**A0A287HGA5 (Uncharacterized protein) in Hordeum vulgare**

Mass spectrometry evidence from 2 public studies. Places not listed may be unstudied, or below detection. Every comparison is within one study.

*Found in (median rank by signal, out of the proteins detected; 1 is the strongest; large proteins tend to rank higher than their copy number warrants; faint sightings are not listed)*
  root  no. 570 of 1900 (1 study)
  shoot  no. 590 of 1800 (1 study)
  root tip  no. 1000 of 3900 (1 study)

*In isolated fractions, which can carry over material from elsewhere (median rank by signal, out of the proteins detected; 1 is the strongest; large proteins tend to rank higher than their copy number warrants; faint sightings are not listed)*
  root tip, chromosome-depleted fraction  no. 800 of 4200 (1 study)
  root tip, chromosomes  no. 760 of 3400 (1 study)